== Cricetulus griseus Psmb7 – Proteasome subunit beta ==

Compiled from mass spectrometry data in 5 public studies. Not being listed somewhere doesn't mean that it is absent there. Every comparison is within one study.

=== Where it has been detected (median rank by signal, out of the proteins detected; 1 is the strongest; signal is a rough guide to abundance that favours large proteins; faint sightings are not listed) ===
- CHO-K1 cells	#510 of 4400 (3 studies, 420 to 900)
- CHO cells	#270 of 1100 (1 study)
- CHO-K1GS cells	#1400 of 4700 (1 study)

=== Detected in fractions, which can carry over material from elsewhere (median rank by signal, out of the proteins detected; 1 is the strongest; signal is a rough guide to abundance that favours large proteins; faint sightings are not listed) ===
- CHO cells, culture medium	#160 of 1400 (1 study)